Saccharomyces cerevisiae PEX10 (Peroxisome biogenesis factor 10)

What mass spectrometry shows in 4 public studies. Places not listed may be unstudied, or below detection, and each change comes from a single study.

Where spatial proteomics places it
• peroxisome; yeast cells

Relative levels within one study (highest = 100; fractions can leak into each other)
• fractions of cultured cells: carbonate-washed membranes 100, ER membranes, Rtn1 immunoisolation 83, crude membranes 51, whole 21

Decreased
• nitrogen limitation (C/N 30) vs carbon limitation, in Saccharomyces cerevisiae chemostat cultures at dilution rate 0.2 per hour: 1.5× (n=2)
• nitrogen limitation (C/N 50) vs carbon limitation, in Saccharomyces cerevisiae chemostat cultures at dilution rate 0.2 per hour: 1.9× (n=2)
• nitrogen limitation (C/N 115) vs carbon limitation, in Saccharomyces cerevisiae chemostat cultures at dilution rate 0.2 per hour: 1.8× (n=2)

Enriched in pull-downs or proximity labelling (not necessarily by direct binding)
• Pex18-TPA pull-down vs untagged control pull-down, in IgG-Sepharose affinity purifications from oleate-grown Saccharomyces cerevisiae cells: 83× (n=3)